Saccharomyces cerevisiae YCH1, CDC25-like phosphatase YCH1

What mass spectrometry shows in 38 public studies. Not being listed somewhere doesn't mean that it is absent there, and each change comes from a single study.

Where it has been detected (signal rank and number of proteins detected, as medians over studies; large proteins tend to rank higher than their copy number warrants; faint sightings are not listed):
- cultured cells  rank 1800 of 3600 (37 studies, middle half 1400 to 2100)

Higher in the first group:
- ups1Δ vs wild type — Saccharomyces cerevisiae cells grown in synthetic complete glucose medium — 1.6x (n=4)
- desiccated and rehydrated soluble fraction vs total lysate — clarified lysate of Saccharomyces cerevisiae BY4742 cells from log-phase culture — 1.7x (n=3)
- oleate vs glucose as carbon source — whole cells of Saccharomyces cerevisiae strain BY4741 — 1.8x (n=4)

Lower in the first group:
- nitrogen limitation (C/N 30) vs carbon limitation — Saccharomyces cerevisiae chemostat cultures at dilution rate 0.2 per hour — 1.6x (n=2)
- nitrogen limitation (C/N 50) vs carbon limitation — Saccharomyces cerevisiae chemostat cultures at dilution rate 0.2 per hour — 1.7x (n=2)
- nitrogen limitation (C/N 115) vs carbon limitation — Saccharomyces cerevisiae chemostat cultures at dilution rate 0.2 per hour — 2.1x (n=2)
- 42 °C for 60 min vs 25 °C, Hsf1-depleted Msn2/4-deleted cells — Saccharomyces cerevisiae cells — quantified only in Mutant soluble 25C (n=3)